Title: Dehydrolithocholic acid

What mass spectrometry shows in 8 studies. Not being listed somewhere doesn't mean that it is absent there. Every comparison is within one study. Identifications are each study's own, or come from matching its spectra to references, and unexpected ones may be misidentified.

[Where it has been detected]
  feces (Homo sapiens)  3 studies
  colon contents (Mus musculus)  2 studies
  cecal contents (Mus musculus)  2 studies
  colon mucosa (Mus musculus)  1 study
  mid small intestine contents (Mus musculus)  1 study
  distal small intestine contents (Mus musculus)  1 study
  feces (microbial community with Homo sapiens)  1 study

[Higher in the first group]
  week 4 vs week 1 after diagnosis [stool of people with primary Clostridioides difficile infection]: 9.4× (n=36)

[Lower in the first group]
  amoxicillin vs vehicle [luminal contents of the cecum of C57BL/6 mice]: 130× (n=6)
  amoxicillin vs vehicle [luminal contents of the colon of C57BL/6 mice]: 73× (n=5)
  amoxicillin vs vehicle [luminal contents of the distal small intestine of C57BL/6 mice]: 13× (n=6)
  amoxicillin vs vehicle [luminal contents of the mid small intestine of C57BL/6 mice]: 11× (n=6)
  amoxicillin vs vehicle [luminal contents of the proximal small intestine of C57BL/6 mice]: 4.3× (n=6)
  amoxicillin vs vehicle [luminal contents of the stomach of C57BL/6 mice]: 5.7× (n=6)